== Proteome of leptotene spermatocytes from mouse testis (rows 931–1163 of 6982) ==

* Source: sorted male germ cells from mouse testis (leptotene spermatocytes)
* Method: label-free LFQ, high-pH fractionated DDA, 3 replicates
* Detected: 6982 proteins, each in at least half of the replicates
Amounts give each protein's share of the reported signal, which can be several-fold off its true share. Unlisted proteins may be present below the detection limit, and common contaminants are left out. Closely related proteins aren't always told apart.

gene	name	share (%)
Ipo9	Importin-9	0.021
Trip13	Pachytene checkpoint protein 2 homolog	0.021
Sh3bgrl3	SH3 domain-binding glutamic acid-rich-like protein 3	0.021
Scrib	Protein scribble homolog	0.021
Copg2	Coatomer subunit gamma-2	0.021
Gnb2	Guanine nucleotide-binding protein G(I)/G(S)/G(T) subunit beta-2	0.021
Psmd7	26S proteasome non-ATPase regulatory subunit 7	0.021
Ccdc6	Coiled-coil domain-containing protein 6	0.021
Ptpn23	Tyrosine-protein phosphatase non-receptor type 23	0.02
Psap	Prosaposin	0.02
Tp53bp1	TP53-binding protein 1	0.02
Gfpt1	Glutamine--fructose-6-phosphate aminotransferase [isomerizing] 1	0.02
Asns	Asparagine synthetase [glutamine-hydrolyzing]	0.02
Dhx8	ATP-dependent RNA helicase DHX8	0.02
Psmd12	26S proteasome non-ATPase regulatory subunit 12	0.02
Usp34	Ubiquitin carboxyl-terminal hydrolase 34	0.02
Dkc1	H/ACA ribonucleoprotein complex subunit DKC1	0.02
Cfl2	Cofilin-2	0.02
Nup107	Nuclear pore complex protein Nup107	0.02
Ddx39a	ATP-dependent RNA helicase DDX39A	0.02
Dync1li1	Cytoplasmic dynein 1 light intermediate chain 1	0.02
Cpsf3	Cleavage and polyadenylation specificity factor subunit 3	0.02
Sympk	Symplekin	0.02
Csnk2b	Casein kinase II subunit beta	0.02
Rrp12	RRP12-like protein	0.02
Stau1	Double-stranded RNA-binding protein Staufen homolog 1	0.02
Nop2	28S rRNA (cytosine-C(5))-methyltransferase	0.02
Tmed9	Transmembrane emp24 domain-containing protein 9	0.02
Pigs	GPI-anchor transamidase component PIGS	0.02
Eef1e1	Eukaryotic translation elongation factor 1 epsilon-1	0.02
Rock1	Rho-associated protein kinase 1	0.02
Zfr	Zinc finger RNA-binding protein	0.02
Naxe	NAD(P)H-hydrate epimerase	0.02
Eps15l1	Epidermal growth factor receptor substrate 15-like 1	0.02
Acot9/Acot10	Acyl-coenzyme A thioesterase 9, mitochondrial	0.02
Cip2a	Protein CIP2A	0.02
Btf3	Transcription factor BTF3	0.02
Ddx42	ATP-dependent RNA helicase DDX42	0.02
Lztfl1	Leucine zipper transcription factor-like protein 1	0.02
Wdr77	Methylosome protein WDR77	0.02
Ylpm1	YLP motif-containing protein 1	0.02
Pdap1	28 kDa heat- and acid-stable phosphoprotein	0.02
Cox5b	Cytochrome c oxidase subunit 5B, mitochondrial	0.02
Chtop	Chromatin target of PRMT1 protein	0.02
Dcaf1	DDB1- and CUL4-associated factor 1	0.02
Htatsf1	17S U2 SnRNP complex component HTATSF1	0.02
Ppih	Peptidyl-prolyl cis-trans isomerase H	0.02
Eif1a	Eukaryotic translation initiation factor 1A	0.02
Cab39	Calcium-binding protein 39	0.02
Srp14	Signal recognition particle 14 kDa protein	0.02
Dnajc3	DnaJ homolog subfamily C member 3	0.02
Timm44	Mitochondrial import inner membrane translocase subunit TIM44	0.02
Plcb3	1-phosphatidylinositol 4,5-bisphosphate phosphodiesterase beta-3	0.02
Nxf1	Nuclear RNA export factor 1	0.02
Gdi1	Rab GDP dissociation inhibitor alpha	0.02
Ipo7	Importin-7	0.02
Fermt2	Fermitin family homolog 2	0.019
Cpsf2	Cleavage and polyadenylation specificity factor subunit 2	0.019
Rnps1	RNA-binding protein with serine-rich domain 1	0.019
Capzb	F-actin-capping protein subunit beta	0.019
Prune1	Exopolyphosphatase PRUNE1	0.019
Ppil2	RING-type E3 ubiquitin-protein ligase PPIL2	0.019
Eif4e	Eukaryotic translation initiation factor 4E	0.019
Opa1	Dynamin-like GTPase OPA1, mitochondrial	0.019
Rpl18a	Large ribosomal subunit protein eL20	0.019
Xrcc6	X-ray repair cross-complementing protein 6	0.019
Sf3a2	Splicing factor 3A subunit 2	0.019
Txlna	Alpha-taxilin	0.019
Nae1	NEDD8-activating enzyme E1 regulatory subunit	0.019
Rpl35	Large ribosomal subunit protein uL29	0.019
Arhgdia	Rho GDP-dissociation inhibitor 1	0.019
Rbmxl1	RNA binding motif protein, X-linked-like-1	0.019
Wdr3	WD repeat-containing protein 3	0.019
Golga5	Golgin subfamily A member 5	0.019
Stag3	Cohesin subunit SA-3	0.019
Tbl1x	F-box-like/WD repeat-containing protein TBL1X	0.019
Pgls	6-phosphogluconolactonase	0.019
Rnf20	E3 ubiquitin-protein ligase BRE1A	0.019
Eif3j1/Eif3j2	Eukaryotic translation initiation factor 3 subunit J-A	0.019
Fam136a	Protein FAM136A	0.019
Myl6b	Myosin light chain 6B	0.019
Letm1	Mitochondrial proton/calcium exchanger protein	0.019
Myo1b	Unconventional myosin-Ib	0.019
Ap3b1	AP-3 complex subunit beta-1	0.019
Ndufv1	NADH dehydrogenase [ubiquinone] flavoprotein 1, mitochondrial	0.019
Adss2	Adenylosuccinate synthetase isozyme 2	0.019
Pfdn1	Prefoldin subunit 1	0.019
Pitpna	Phosphatidylinositol transfer protein alpha isoform	0.019
Vps4b	Vacuolar protein sorting-associated protein 4B	0.019
Sh3gl1	Endophilin-A2	0.019
Gstm5	Glutathione S-transferase Mu 5	0.019
Pafah1b2	Platelet-activating factor acetylhydrolase IB subunit alpha2	0.019
Tfrc	Transferrin receptor protein 1	0.019
Txn	Thioredoxin	0.019
Atad2	ATPase family AAA domain-containing protein 2	0.018
Clta	Clathrin light chain A	0.018
Eefsec	Selenocysteine-specific elongation factor	0.018
Por	NADPH--cytochrome P450 reductase	0.018
Gclc	Glutamate--cysteine ligase catalytic subunit	0.018
Myh11	Myosin-11	0.018
Phaf1	Phagosome assembly factor 1	0.018
Sf3b5	Splicing factor 3B subunit 5	0.018
Smpd4	Sphingomyelin phosphodiesterase 4	0.018
Ddx19a	ATP-dependent RNA helicase DDX19A	0.018
Ciapin1	Anamorsin	0.018
Ccar2	Cell cycle and apoptosis regulator protein 2	0.018
Polr1c	DNA-directed RNA polymerases I and III subunit RPAC1	0.018
Map2k2	Dual specificity mitogen-activated protein kinase kinase 2	0.018
Ccdc25	Coiled-coil domain-containing protein 25	0.018
Eif4b	Eukaryotic translation initiation factor 4B	0.018
Capza2	F-actin-capping protein subunit alpha-2	0.018
Skic8	Superkiller complex protein 8	0.018
Sumo1	Small ubiquitin-related modifier 1	0.018
Lsm4	U6 snRNA-associated Sm-like protein LSm4	0.018
Lyar	Cell growth-regulating nucleolar protein	0.018
Rpa2	Replication protein A 32 kDa subunit	0.018
Apip	Methylthioribulose-1-phosphate dehydratase	0.018
Psmd8	26S proteasome non-ATPase regulatory subunit 8	0.018
Cstf3	Cleavage stimulation factor subunit 3	0.018
Riox2	Ribosomal oxygenase 2	0.018
Samhd1	Deoxynucleoside triphosphate triphosphohydrolase SAMHD1	0.018
Golga2	Golgin subfamily A member 2	0.018
Mtpn	Myotrophin	0.018
Fech	Ferrochelatase, mitochondrial	0.018
Suclg1	Succinate--CoA ligase [ADP/GDP-forming] subunit alpha, mitochondrial	0.018
Pak2	Serine/threonine-protein kinase PAK 2	0.018
Gtf2e2	General transcription factor IIE subunit 2	0.018
Ampd2	AMP deaminase 2	0.018
Iqcb1	IQ calmodulin-binding motif-containing protein 1	0.018
Rrp8	Ribosomal RNA-processing protein 8	0.018
Parg	Poly(ADP-ribose) glycohydrolase	0.018
Sycp2	Synaptonemal complex protein 2	0.018
Ttll12	Tubulin--tyrosine ligase-like protein 12	0.018
Prmt7	Protein arginine N-methyltransferase 7	0.018
Sap18	Histone deacetylase complex subunit SAP18	0.018
Xlr3b/Xlr3c	X-linked lymphocyte-regulated protein 3B	0.018
Actr2	Actin-related protein 2	0.018
Orc1	Origin recognition complex subunit 1	0.018
Drg1	Developmentally-regulated GTP-binding protein 1	0.018
Tmed2	Transmembrane emp24 domain-containing protein 2	0.018
Dlg1	Disks large homolog 1	0.018
Wdr37	WD repeat-containing protein 37	0.018
Armc6	Armadillo repeat-containing protein 6	0.018
U2af1	Splicing factor U2AF 35 kDa subunit	0.018
Hdac2	Histone deacetylase 2	0.018
Prkaca	cAMP-dependent protein kinase catalytic subunit alpha	0.017
Lman2	Vesicular integral-membrane protein VIP36	0.017
Wapl	Wings apart-like protein homolog	0.017
Myl6	Myosin light polypeptide 6	0.017
Pitrm1	Presequence protease, mitochondrial	0.017
Spcs2	Signal peptidase complex subunit 2	0.017
Copg1	Coatomer subunit gamma-1	0.017
Nelfb	Negative elongation factor B	0.017
Scfd1	Sec1 family domain-containing protein 1	0.017
Ywhah	14-3-3 protein eta	0.017
Tbl3	Transducin beta-like protein 3	0.017
Ddx20	Probable ATP-dependent RNA helicase DDX20	0.017
Erlin2	Erlin-2	0.017
Nit2	Omega-amidase NIT2	0.017
Get3	ATPase GET3	0.017
M1ap	Meiosis 1 arrest protein	0.017
Eif1	Eukaryotic translation initiation factor 1	0.017
Cdc73	Parafibromin	0.017
Dync1li2	Cytoplasmic dynein 1 light intermediate chain 2	0.017
Rbm17	Splicing factor 45	0.017
Smarca4	SWI/SNF-related matrix-associated actin-dependent regulator of chromatin subfamily A member 4	0.017
Kif23	Kinesin-like protein KIF23	0.017
Usp24	Ubiquitin carboxyl-terminal hydrolase 24	0.017
Dnmt3a	DNA (cytosine-5)-methyltransferase 3A	0.017
Sec23a	Protein transport protein Sec23A	0.017
Rpl36a	Large ribosomal subunit protein eL42	0.017
Pdhb	Pyruvate dehydrogenase E1 component subunit beta, mitochondrial	0.017
Actr3	Actin-related protein 3	0.017
Tex101	Testis-expressed protein 101	0.017
Emc8	ER membrane protein complex subunit 8	0.017
Idh3g	Isocitrate dehydrogenase [NAD] subunit gamma 1, mitochondrial	0.017
Ints1	Integrator complex subunit 1	0.017
Idi1	Isopentenyl-diphosphate Delta-isomerase 1	0.017
Ubl4a	Ubiquitin-like protein 4A	0.017
Gtf2f1	General transcription factor IIF subunit 1	0.017
Pafah1b3	Platelet-activating factor acetylhydrolase IB subunit alpha1	0.017
Cpsf6	Cleavage and polyadenylation specificity factor subunit 6	0.017
Rrm2	Ribonucleoside-diphosphate reductase subunit M2	0.017
Arpp19	cAMP-regulated phosphoprotein 19	0.017
Wdr12	Ribosome biogenesis protein WDR12	0.017
Acp1	Low molecular weight phosphotyrosine protein phosphatase	0.017
Eif3k	Eukaryotic translation initiation factor 3 subunit K	0.017
Strn	Striatin	0.017
Arpc2	Actin-related protein 2/3 complex subunit 2	0.017
Tubgcp2	Gamma-tubulin complex component 2	0.017
Snx12	Sorting nexin-12	0.017
Rpl36	Large ribosomal subunit protein eL36	0.017
Dcakd	Dephospho-CoA kinase domain-containing protein	0.017
Aqr	RNA helicase aquarius	0.016
Xrcc5	X-ray repair cross-complementing protein 5	0.016
Cdk11b	Cyclin-dependent kinase 11B	0.016
Tbc1d15	TBC1 domain family member 15	0.016
Grwd1	Glutamate-rich WD repeat-containing protein 1	0.016
Akap8	A-kinase anchor protein 8	0.016
Pgm3	Phosphoacetylglucosamine mutase	0.016
Caprin1	Caprin-1	0.016
Etfb	Electron transfer flavoprotein subunit beta	0.016
Zw10	Centromere/kinetochore protein zw10 homolog	0.016
Hspa1a	Heat shock 70 kDa protein 1A	0.016
Glud1	Glutamate dehydrogenase 1, mitochondrial	0.016
Tktl1	Transketolase-like protein 1	0.016
Smarcc1	SWI/SNF complex subunit SMARCC1	0.016
Hsph1	Heat shock protein 105 kDa	0.016
Sec61a2	Protein transport protein Sec61 subunit alpha isoform 2	0.016
Aldh7a1	Alpha-aminoadipic semialdehyde dehydrogenase	0.016
Creld2	Protein disulfide isomerase Creld2	0.016
Tsnax	Translin-associated protein X	0.016
Smc5	Structural maintenance of chromosomes protein 5	0.016
Acadm	Medium-chain specific acyl-CoA dehydrogenase, mitochondrial	0.016
Tacc3	Transforming acidic coiled-coil-containing protein 3	0.016
Gstm1	Glutathione S-transferase Mu 1	0.016
Clpp	ATP-dependent Clp protease proteolytic subunit, mitochondrial	0.016
Cops8	COP9 signalosome complex subunit 8	0.016
Tkfc	Triokinase/FMN cyclase	0.016
Vps29	Vacuolar protein sorting-associated protein 29	0.016
Elp3	Elongator complex protein 3	0.016
Srp9	Signal recognition particle 9 kDa protein	0.016
Syap1	Synapse-associated protein 1	0.016
Cdk2	Cyclin-dependent kinase 2	0.016
Prdx2	Peroxiredoxin-2	0.016
Aimp2	Aminoacyl tRNA synthase complex-interacting multifunctional protein 2	0.016
Golga4	Golgin subfamily A member 4	0.016
Abcf3	ATP-binding cassette sub-family F member 3	0.016
Acadl	Long-chain specific acyl-CoA dehydrogenase, mitochondrial	0.016
Otud4	OTU domain-containing protein 4	0.016
Crocc	Rootletin	0.016
Cfdp1	Craniofacial development protein 1	0.016
Dpy30	Protein dpy-30 homolog	0.016